**Vibrio parahaemolyticus rpsJ 30S ribosomal protein S10 [NZ_MQUE01000014.1_prot_WP_004410492.1_43]**

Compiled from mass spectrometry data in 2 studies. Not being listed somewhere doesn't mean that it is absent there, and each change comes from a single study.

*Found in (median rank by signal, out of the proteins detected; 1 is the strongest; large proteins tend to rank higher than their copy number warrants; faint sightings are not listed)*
* biofilm | #57 of 1600 (1 study)
* cultured cells | #130 of 2200 (1 study)

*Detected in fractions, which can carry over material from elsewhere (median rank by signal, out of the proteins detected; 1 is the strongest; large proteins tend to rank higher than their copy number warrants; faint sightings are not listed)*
* cultured cells, culture medium | #340 of 1200 (1 study)